**Caskin-1 (CASKIN1), Macaca mulatta**

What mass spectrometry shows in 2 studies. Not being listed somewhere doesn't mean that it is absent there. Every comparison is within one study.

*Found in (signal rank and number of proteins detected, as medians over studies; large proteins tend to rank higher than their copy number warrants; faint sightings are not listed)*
- supramarginal gyrus [no. 930 of 6200 (1 study)]
- superior temporal gyrus [no. 980 of 6000 (1 study)]
- hypothalamus [no. 1100 of 6100 (1 study)]
- hippocampus [no. 1100 of 5800 (1 study)]
- frontal pole [no. 1200 of 6000 (1 study)]

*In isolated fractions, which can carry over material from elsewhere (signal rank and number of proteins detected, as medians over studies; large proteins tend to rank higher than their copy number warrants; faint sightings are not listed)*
- prefrontal cortex, heat-stable fraction [no. 260 of 1200 (1 study)]